== PCSK2 (Neuroendocrine convertase 2), Macaca mulatta [A0A1D5QBH3] ==

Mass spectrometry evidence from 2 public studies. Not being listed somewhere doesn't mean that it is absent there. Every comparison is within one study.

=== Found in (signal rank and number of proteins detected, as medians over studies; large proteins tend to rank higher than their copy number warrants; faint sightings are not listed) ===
cerebrospinal fluid [#370 of 750 (1 study)]
pituitary gland [#3600 of 7200 (1 study)]
adrenal gland [#3700 of 7100 (1 study)]
hippocampus [#3500 of 5800 (1 study)]
hypothalamus [#3900 of 6100 (1 study)]
superior temporal gyrus [#4000 of 6000 (1 study)]